lsrD (Autoinducer 2 import system permease protein LsrD), Escherichia coli [P0AFS1]

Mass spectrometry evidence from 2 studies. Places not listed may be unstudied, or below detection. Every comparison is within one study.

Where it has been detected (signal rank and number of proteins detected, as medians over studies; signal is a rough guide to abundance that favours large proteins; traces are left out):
* biofilm | rank 1600 of 2400 (1 study)

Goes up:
* periplasmic hGH production (DsbA signal peptide) vs empty vector, in Escherichia coli W3110 Δrha cells carrying a rhamnose-inducible expression vector, grown in LB: 1.7-fold (n=3)
* periplasmic hGH production (PhoA signal peptide) vs empty vector, in Escherichia coli W3110 Δrha cells carrying a rhamnose-inducible expression vector, grown in LB: 1.6-fold (n=3)